== Akkermansia muciniphila Amuc_0947 (Biotin/lipoyl attachment domain-containing protein) ==

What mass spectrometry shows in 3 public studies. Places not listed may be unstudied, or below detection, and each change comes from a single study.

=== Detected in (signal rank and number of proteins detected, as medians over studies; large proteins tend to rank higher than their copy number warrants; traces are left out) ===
cultured cells	#400 of 1100 (2 studies, 370 to 430)

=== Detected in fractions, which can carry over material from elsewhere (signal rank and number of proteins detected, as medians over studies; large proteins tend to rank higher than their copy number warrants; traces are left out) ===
cultured cells, extracellular vesicles	#220 of 1200 (1 study)

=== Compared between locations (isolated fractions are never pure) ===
extracellular vesicles vs EV-free supernatant — secreted fractions of Akkermansia muciniphila culture medium — 1.7× higher (n=3)